Candida albicans SNO1 (glutaminase)

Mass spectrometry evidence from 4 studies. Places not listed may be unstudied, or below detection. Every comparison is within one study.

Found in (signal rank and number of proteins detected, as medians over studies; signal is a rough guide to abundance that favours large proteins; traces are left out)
cultured cells; rank 1200 of 3600 (3 studies, 1100 to 1700)
bone marrow-derived macrophages (Mus musculus with Candida albicans); rank 4500 of 9300 (1 study)

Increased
Candida albicans SC5314 cells | Lee medium vs YNB minimal medium | 2.2× (n=4)